Uncharacterized protein (Tc00.1047053511807.280), Trypanosoma cruzi [Q4E1B7]

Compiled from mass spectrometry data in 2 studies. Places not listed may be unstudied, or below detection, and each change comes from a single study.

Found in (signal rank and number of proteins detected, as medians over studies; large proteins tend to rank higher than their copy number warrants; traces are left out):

amastigotes: no. 620 of 4700 (1 study)
epimastigotes: no. 910 of 7500 (1 study)
trypomastigotes: no. 850 of 3400 (1 study)
cultured cells: no. 1100 of 1900 (1 study)